RABL6 – Rab-like protein 6, Homo sapiens (entries 1 to 240 of 722)

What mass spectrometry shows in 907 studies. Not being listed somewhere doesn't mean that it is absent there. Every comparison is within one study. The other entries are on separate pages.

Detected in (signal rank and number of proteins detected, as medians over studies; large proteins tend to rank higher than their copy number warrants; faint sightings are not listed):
- NIH:OVCAR-3 cells	rank 290 of 4900 (1 study)
- KURAMOCHI cells	rank 320 of 5100 (1 study)
- ES-2 cells	rank 370 of 4800 (1 study)
- NCI-H660 cells	rank 540 of 9500 (1 study)
- IGROV1 cells	rank 410 of 5200 (1 study)
- CHP-212 cells	rank 270 of 1900 (1 study)
- OVSAHO cells	rank 510 of 5000 (1 study)
- HEK293A cells	rank 650 of 4400 (1 study)
- A2780 cells	rank 860 of 7300 (3 studies, 170 to 1500)
- RCC4 cells	rank 800 of 6300 (1 study)
- Merkel cell carcinoma xenograft tumor (Homo sapiens with Mus musculus)	rank 1100 of 11000 (1 study)
- CaOV3 cells	rank 780 of 5000 (1 study)
- iPSC-derived retinal pigment epithelium	rank 1000 of 7600 (1 study)
- NB1 cells	rank 1100 of 8300 (2 studies, 740 to 1500)
- VL-17A cells	rank 970 of 6100 (1 study)
- QBI-293 cells	rank 1000 of 7000 (1 study)
- aortic smooth muscle cells	rank 1000 of 5300 (1 study)
- pancreatic neuroendocrine neoplasm	rank 1200 of 7000 (1 study)
- mammary xenograft tumor (Homo sapiens with Mus musculus)	rank 1300 of 8100 (1 study)
- cardiac fibroblasts	rank 890 of 3900 (1 study)
- VCaP cells	rank 1100 of 6300 (2 studies, 940 to 1300)
- intestine	rank 690 of 2200 (1 study)
- 3D bone model	rank 870 of 3300 (1 study)
- K029A cells	rank 1300 of 6600 (1 study)
- BT-474 cells	rank 1200 of 5800 (4 studies, 890 to 2000)
- colon goblet cells	rank 1300 of 6800 (1 study)
- pancreatic islets	rank 1100 of 4700 (3 studies, 820 to 2500)
- intestinal organoid monolayers (Homo sapiens with microbial community)	rank 1300 of 6300 (1 study)
- kidney	rank 1100 of 4500 (3 studies, 1000 to 1800)
- Flp-In T-REx 293 cells	rank 1500 of 8300 (1 study)
- cerebral cortex	rank 1200 of 5500 (4 studies, 810 to 1700)
- cultured breast cell line	rank 1400 of 6900 (1 study)
- cervical squamous cell carcinoma cells	rank 1400 of 6300 (1 study)
- brain	rank 1200 of 4700 (5 studies, 910 to 2600)
- high-grade glioma	rank 1200 of 4600 (1 study)
- KBM-7 cells	rank 1500 of 7500 (1 study)
- lentoid bodies	rank 1600 of 8700 (1 study)
- MCF7 and T47D cells	rank 1500 of 7400 (1 study)
- iPSC-derived endothelial cells	rank 1500 of 6700 (1 study)
- Flp-In 293 cells	rank 1600 of 7700 (1 study)
- HEK293 Flp-In cells	rank 1700 of 8400 (1 study)
- glioma stem cells	rank 1600 of 7000 (3 studies, 1300 to 3100)
- Huh1 cells	rank 1400 of 5900 (2 studies, 840 to 2000)
- mammary epithelial and breast cancer cell lines	rank 1200 of 4300 (1 study)
- MKL-1 cells (Homo sapiens with Merkel cell polyomavirus)	rank 1200 of 3900 (1 study)
- iPSC-derived neuronal cells	rank 1600 of 7600 (1 study)
- adrenal gland	rank 1600 of 6900 (2 studies, 1400 to 1800)
- Caco-2 cells	rank 1400 of 5200 (5 studies, 170 to 3800)
- MV4-11 cells	rank 1600 of 6700 (5 studies, 1300 to 2600)
- iPSC-derived neural cells	rank 1800 of 8300 (1 study)
- PSN1 cells	rank 1800 of 8900 (1 study)
- prostate cancer organoids	rank 1600 of 7100 (1 study)
- colon cancer cells	rank 1500 of 6100 (1 study)
- iPSC-derived cardiomyocytes	rank 1600 of 6200 (5 studies, 1100 to 4100)
- diffuse intrinsic pontine glioma cells	rank 1000 of 2600 (1 study)
- iPSC-derived neurons	rank 1700 of 6900 (5 studies, 970 to 3300)
- GSC456 glioblastoma stem cells	rank 1700 of 7000 (1 study)
- NALM-6 cells	rank 1800 of 8100 (1 study)
- premotor cortex	rank 1200 of 3700 (1 study)
- exocrine pancreas	rank 1600 of 5800 (2 studies, 1200 to 1900)
- white matter	rank 1500 of 5200 (2 studies, 1100 to 1800)
- RC-K8 cells	rank 1800 of 7800 (1 study)
- cardiac organoids	rank 1500 of 5200 (2 studies, 1200 to 1800)
- perirhinal cortex	rank 1400 of 4900 (1 study)
- neural stem cells	rank 1900 of 8400 (2 studies, 1300 to 2500)
- HAP1 cells	rank 1800 of 7100 (10 studies, middle half 1400 to 2000)
- medulloblastoma tumor	rank 1900 of 8300 (1 study)
- colorectal adenoma	rank 1500 of 5200 (2 studies, 1000 to 2000)
- THP-1 cells (Homo sapiens with Semliki Forest virus)	rank 1500 of 4900 (1 study)
- A673 cells	rank 1600 of 5900 (2 studies, 1500 to 1800)
- colon organoids	rank 1500 of 5400 (2 studies, 1000 to 2100)
- Ewing sarcoma cells	rank 1800 of 7300 (1 study)
- SCaBER cells	rank 1500 of 5400 (1 study)
- articular chondrocytes	rank 1800 of 7200 (1 study)
- HEK293 cells	rank 1600 of 6100 (43 studies, middle half 1300 to 1900)
- motor cortex	rank 1200 of 3000 (1 study)
- blood neutrophils	rank 1300 of 3900 (8 studies, middle half 1200 to 1400)
- vertebra bone marrow	rank 1600 of 5400 (1 study)
- MFM223 and MDA-MB-231 cells	rank 1800 of 6900 (1 study)
- medulloblastoma	rank 1900 of 7700 (2 studies, 1800 to 1900)
- colorectal cancer organoids	rank 1700 of 6300 (2 studies, 1300 to 2200)
- Ewing sarcoma xenograft tumors (Homo sapiens with Mus musculus)	rank 1600 of 5600 (1 study)
- granulosa cells	rank 1600 of 5700 (1 study)
- MRC-5 cells (Homo sapiens with Simian adenovirus Y25 with Severe acute respiratory syndrome coronavirus 2)	rank 1700 of 5900 (1 study)
- OV81.2 cells	rank 1800 of 7200 (1 study)
- MNT-1 cells	rank 1700 of 5800 (2 studies, 1600 to 1700)
- RKO cells	rank 1600 of 5200 (9 studies, middle half 1400 to 1800)
- LX-2 cells	rank 1900 of 7300 (2 studies, 1700 to 2000)
- MM.1S cells	rank 1700 of 5900 (7 studies, 880 to 2700)
- SK-BR-3 cells	rank 1700 of 5700 (2 studies, 510 to 2800)
- kidney tubules	rank 1600 of 5000 (1 study)
- THP-1 cells	rank 1500 of 4600 (18 studies, middle half 1300 to 2000)
- MEL202 R625G-DEG cells	rank 2000 of 7900 (1 study)
- H460 cells	rank 1800 of 6500 (1 study)
- glioblastoma cells	rank 1900 of 7200 (3 studies, 1700 to 2100)
- Jurkat cells	rank 1900 of 7100 (10 studies, middle half 1800 to 3000)
- A549-hACE2 cells	rank 1900 of 6700 (1 study)
- SH-SY5Y cells	rank 2000 of 7300 (14 studies, middle half 1600 to 2200)
- A549-hACE2 cells (Homo sapiens with Severe acute respiratory syndrome coronavirus 2)	rank 1900 of 6700 (1 study)
- pleura	rank 1700 of 5500 (1 study)
- lymphoma cell lines	rank 2200 of 9100 (1 study)
- carotid artery	rank 1100 of 2200 (1 study)
- DKFZ-BT40 cells	rank 1700 of 5600 (1 study)
- K562 cells	rank 1800 of 6000 (22 studies, middle half 1500 to 2400)
- BE(2)-C cells	rank 1700 of 5400 (2 studies, 1300 to 2100)
- LUHMES cells	rank 1600 of 4700 (2 studies, 1300 to 1900)
- T47D cells	rank 1700 of 5600 (5 studies, 1000 to 2200)
- entorhinal cortex	rank 1600 of 4800 (1 study)
- pelvis bone marrow	rank 1700 of 5500 (1 study)
- placenta barrier model	rank 2000 of 7000 (1 study)
- Hs 578T cells	rank 1700 of 5500 (1 study)
- LNCaP AI cells	rank 1900 of 6700 (1 study)
- HD-MB03 cells	rank 1600 of 4300 (2 studies, 840 to 2300)
- NCI-H292 cells	rank 1100 of 2000 (1 study)
- JHOC-5 cells	rank 2000 of 6900 (2 studies, 660 to 3300)
- lung adenocarcinoma cells	rank 2000 of 7100 (2 studies, 1200 to 2800)
- pancreas	rank 1600 of 4500 (5 studies, 690 to 2600)
- MCF10A cells	rank 2000 of 7200 (5 studies, 1700 to 3400)
- HaCaT cells	rank 1800 of 5800 (5 studies, 840 to 3100)
- DKFZ-BT66 cells	rank 1800 of 5700 (1 study)
- SW1463 cells	rank 2200 of 8600 (1 study)
- iPSC-derived midbrain progenitor cells	rank 2000 of 6700 (1 study)
- CA1 region of hippocampus	rank 1800 of 5300 (1 study)
- neutrophils	rank 1400 of 3100 (4 studies, 920 to 2000)
- amygdala	rank 1000 of 1700 (1 study)
- prostate cancer cells	rank 2400 of 9600 (1 study)
- SW620 cells	rank 2000 of 6800 (3 studies, 1900 to 3300)
- THP-1 macrophages	rank 1700 of 4800 (9 studies, middle half 1500 to 1900)
- T24 cells	rank 2200 of 7700 (2 studies, 1900 to 2400)
- osteosarcoma cells	rank 2100 of 7100 (1 study)
- HCCLM3 cells	rank 1900 of 5800 (1 study)
- DAOY cells	rank 1900 of 5900 (2 studies, 1500 to 2300)
- cancer cell lines	rank 2100 of 6900 (2 studies, 1900 to 2200)
- OPM-2 cells	rank 2200 of 8100 (1 study)
- HEK293T cells	rank 1900 of 5700 (36 studies, middle half 1500 to 2700)
- SNU-C5 cells (Homo sapiens with Escherichia coli)	rank 2400 of 9100 (1 study)
- substantia nigra	rank 1800 of 5000 (2 studies, 1500 to 2000)
- differentiated neural progenitor cells	rank 1900 of 5900 (1 study)
- iPSC-derived cardiac cells	rank 2100 of 6800 (1 study)
- KM12 cells	rank 2100 of 6700 (1 study)
- dermal microvascular endothelial cells	rank 2100 of 6700 (2 studies, 1500 to 2600)
- U251 cells	rank 2100 of 6600 (2 studies, 1500 to 2600)
- prefrontal cortex	rank 1000 of 1600 (3 studies, 940 to 1500)
- iPSC-derived cortical neurons	rank 1900 of 5500 (2 studies, 1700 to 2100)
- spleen	rank 1400 of 3200 (1 study)
- subcutaneous adipose tissue	rank 1800 of 4800 (2 studies, 1700 to 1900)
- renal proximal tubular epithelial cells	rank 2200 of 7500 (1 study)
- iPSC-derived astrocytes	rank 2100 of 6900 (3 studies, 1400 to 4600)
- epidermis of skin equivalent	rank 1600 of 3700 (1 study)
- choroid plexus organoids	rank 2000 of 6300 (1 study)
- SNU-C5 cells	rank 2300 of 8000 (1 study)
- T-ALL cells	rank 2200 of 7500 (1 study)
- iPSC-derived astrocytes (Homo sapiens with JC polyomavirus)	rank 2200 of 7600 (1 study)
- BJ-5ta cells	rank 2100 of 6400 (1 study)
- brainstem	rank 1600 of 4000 (1 study)
- Kasumi-1 cells	rank 1700 of 4500 (3 studies, 1600 to 2500)
- iPSC-derived cardioids	rank 1800 of 4600 (1 study)
- pancreatic tumor	rank 2400 of 8200 (2 studies, 1800 to 2900)
- kidney tubulointerstitium	rank 2200 of 6800 (1 study)
- Panc 10.05 cells	rank 1900 of 5500 (1 study)
- EGI-1 cells	rank 2000 of 5800 (1 study)
- A549 cells (Homo sapiens with Simian adenovirus Y25 with Severe acute respiratory syndrome coronavirus 2)	rank 2100 of 6400 (1 study)
- WaGa cells (Homo sapiens with Merkel cell polyomavirus)	rank 1700 of 4200 (1 study)
- SK-N-BE(2) cells	rank 2100 of 6600 (2 studies, 1900 to 2300)
- fibroblasts (Homo sapiens with Murine respirovirus)	rank 2300 of 7300 (1 study)
- melanoma	rank 2300 of 7300 (3 studies, 1800 to 3600)
- exocrine pancreas parenchyma	rank 2000 of 5900 (1 study)
- SEM cells	rank 2400 of 8100 (1 study)
- SK-MEL-28 cells	rank 2800 of 11000 (1 study)
- OCI-Ly1 cells	rank 2400 of 7900 (1 study)
- transplanted colon organoids	rank 1800 of 4700 (1 study)
- temporal cortex	rank 1800 of 4800 (2 studies, 1700 to 2000)
- renal proximal tubular epithelial cells (Homo sapiens with BK polyomavirus)	rank 2300 of 7500 (1 study)
- pancreatic β-like cell spheroids	rank 1300 of 2400 (1 study)
- peripheral blood mononuclear cells	rank 2100 of 6100 (4 studies, 1400 to 3000)
- epidermis	rank 1300 of 2400 (2 studies, 1100 to 1600)
- induced pluripotent stem cells	rank 2400 of 7700 (14 studies, middle half 1800 to 3100)
- HUVEC	rank 2300 of 7500 (4 studies, 1700 to 2800)
- hematopoietic stem cells	rank 1600 of 3500 (1 study)
- iPSC-derived macrophages	rank 2300 of 7200 (2 studies, 1200 to 3300)
- lung	rank 2500 of 8800 (3 studies, 1800 to 3500)
- Mono-Mac-6 cells	rank 2100 of 6000 (1 study)
- UPMD2 cells	rank 1500 of 3200 (1 study)
- DU145 cells	rank 2100 of 6200 (2 studies, 1300 to 2900)
- MOLM-13 cells	rank 1900 of 4800 (4 studies, 1300 to 2800)
- HT-29 cells	rank 2500 of 8300 (4 studies, 1500 to 3500)
- LP-1 cells	rank 2500 of 8100 (1 study)
- MCF-7 cells	rank 1900 of 4800 (28 studies, middle half 1500 to 2400)
- breast tumor	rank 1900 of 4700 (4 studies, 1200 to 2100)
- dentate gyrus	rank 1900 of 4900 (1 study)
- Mast97 cells	rank 2600 of 8700 (1 study)
- KCNR cells	rank 2600 of 8700 (1 study)
- SW1710 cells	rank 1400 of 2500 (1 study)
- platelets	rank 1600 of 3500 (4 studies, 1600 to 2100)
- induced neurons	rank 2300 of 6700 (4 studies, 1700 to 3100)
- patient-derived tumoroids	rank 2200 of 6600 (1 study)
- coronary artery endothelial cells	rank 1900 of 4800 (2 studies, 1600 to 2300)
- blood platelets	rank 1700 of 3700 (2 studies, 1600 to 1800)
- Ishikawa cells	rank 2300 of 6800 (1 study)
- T cells	rank 2000 of 5100 (3 studies, 1700 to 2100)
- bone marrow mesenchymal stromal cells	rank 2100 of 5800 (1 study)
- BT-20 cells	rank 2200 of 6000 (2 studies, 2000 to 2300)
- MEG-01 cells	rank 2400 of 7300 (2 studies, 1700 to 3000)
- TEX cells	rank 2300 of 6800 (1 study)
- Hep3B2.1-7 cells	rank 2300 of 6600 (1 study)
- LS174T cells	rank 2200 of 6000 (1 study)
- 2-cell embryo	rank 2200 of 6100 (1 study)
- urothelial cells	rank 2400 of 7500 (1 study)
- olfactory bulb	rank 1600 of 3000 (2 studies, 1400 to 1700)
- cerebral organoids	rank 2200 of 6100 (7 studies, 1500 to 3700)
- sputum	rank 1400 of 2600 (1 study)
- HMy2.C1R cells	rank 2500 of 7700 (1 study)
- EA.hy926 cells	rank 2500 of 7900 (2 studies, 2100 to 3000)
- cholangiocytes	rank 2500 of 7500 (1 study)
- 1BR3-hTERT cells	rank 2400 of 7400 (1 study)
- trigeminal ganglion	rank 1400 of 2300 (1 study)
- kidney tubular epithelial cells	rank 2700 of 9200 (1 study)
- T-REx-293 cells	rank 2400 of 7100 (2 studies, 2200 to 2600)
- MM6 cells	rank 2200 of 5900 (1 study)
- RERF-LC-KJ cells	rank 1600 of 3300 (1 study)
- HepG2 cells	rank 2300 of 6700 (17 studies, middle half 1900 to 2600)
- AsPC-1 cells	rank 2100 of 5300 (2 studies, 1600 to 2600)
- iris	rank 1500 of 2800 (1 study)
- urothelial cells (Homo sapiens with BK polyomavirus)	rank 2500 of 7500 (1 study)
- BeWo b30 cells	rank 1800 of 4000 (1 study)
- stem cell-derived islets	rank 2000 of 4700 (1 study)
- NCI-H929 cells	rank 2700 of 8500 (1 study)
- SaOS-2 cells	rank 2100 of 5400 (2 studies, 1900 to 2300)
- hippocampus	rank 1900 of 4200 (3 studies, 1800 to 2600)
- HL-60 cells	rank 2200 of 5700 (3 studies, 1800 to 3200)
- synovial fibroblasts	rank 2200 of 6000 (1 study)
- neural progenitor cells	rank 2500 of 7300 (3 studies, 1300 to 3300)
- frontal cortex	rank 1800 of 3900 (4 studies, 1200 to 2500)
- Caco-2 cells (Homo sapiens with Severe acute respiratory syndrome coronavirus 2)	rank 2100 of 5100 (4 studies, 1200 to 3800)
- pluripotent stem cell-derived neurons	rank 1900 of 4100 (1 study)
- pancreatic cancer cell lines	rank 1700 of 3500 (1 study)
- retinal pigment epithelium	rank 2500 of 7100 (1 study)
- LPS141 cells	rank 2400 of 6600 (1 study)
- vertebra	rank 2200 of 5700 (1 study)
- colon	rank 2000 of 4400 (6 studies, 1000 to 3200)